**At2g44050 6,7-dimethyl-8-ribityllumazine synthase, chloroplastic, Arabidopsis thaliana**

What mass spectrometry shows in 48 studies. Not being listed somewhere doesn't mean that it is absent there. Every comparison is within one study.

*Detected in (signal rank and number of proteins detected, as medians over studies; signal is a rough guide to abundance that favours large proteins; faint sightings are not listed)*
seed [rank 610 of 4600 (2 studies, 540 to 690)]
rosette [rank 650 of 3800 (3 studies, 550 to 680)]
whole plant [rank 1000 of 4600 (5 studies, 820 to 2100)]
cultured cells [rank 1000 of 3500 (3 studies, 830 to 1500)]
seedling [rank 1100 of 4300 (13 studies, middle half 990 to 1500)]
shoot [rank 1300 of 5200 (4 studies, 950 to 3300)]
root [rank 1600 of 5700 (6 studies, 960 to 3200)]
leaf [rank 1300 of 3000 (8 studies, middle half 1200 to 1600)]
seedling (Arabidopsis thaliana with Actinacidiphila bryophytorum) [rank 1200 of 2400 (1 study)]
cell suspension culture [rank 1800 of 4800 (1 study)]
seedling (Arabidopsis thaliana with Actinacidiphila cocklensis) [rank 1300 of 2400 (1 study)]
dry seed [rank 1400 of 2800 (1 study)]
leaf epidermis [rank 1700 of 3700 (1 study)]
leaf epidermis (Arabidopsis thaliana with Fusarium graminearum) [rank 1800 of 3600 (1 study)]

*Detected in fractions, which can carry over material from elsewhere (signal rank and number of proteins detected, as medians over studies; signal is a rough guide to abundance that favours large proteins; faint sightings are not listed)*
leaf, soluble fraction [rank 44 of 790 (1 study)]
cell suspension culture, soluble fraction [rank 290 of 6000 (1 study)]
seed, monosomes [rank 560 of 6300 (1 study)]
leaf apoplast, apoplastic fluid [rank 410 of 1800 (1 study)]
seed, polysomes [rank 1800 of 6400 (1 study)]

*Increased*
leaves of 28-day-old Arabidopsis thaliana plants; pNHP1 line vs wild type: quantified only in pNHP1 (n=3)
leaves of 28-day-old Arabidopsis thaliana plants; pNHP2 line vs wild type: quantified only in pNHP2 (n=3)
whole seedlings of Arabidopsis thaliana Col-0 grown 3 days in the dark; 24 h white light vs 0 h (etiolated): 1.7× (n=3)
seedlings of Arabidopsis thaliana Col-0; 150 mM NaCl for 2 days vs untreated, in Col-0: 10× (n=3)
8-day-old dark-grown seedlings of Arabidopsis thaliana; lon1-1 mutant vs wild type Col-0: 1.7× (n=3)
Arabidopsis thaliana Col-0 plants; carbon starvation vs control with carbon: 1.9× (n=4)
Arabidopsis thaliana plants; carbon starvation vs control with carbon, in atg5 knockout: 1.6× (n=4)
Arabidopsis thaliana plants; carbon starvation vs control with carbon, in atg7 knockout: 1.7× (n=4)
Arabidopsis thaliana plants; carbon starvation vs control with carbon, in atg8 nine-gene mutant: 1.6× (n=4)

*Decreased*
seeds of Arabidopsis thaliana Col-0; 72 h vs 48 h after imbibition: 1.6× (n=3)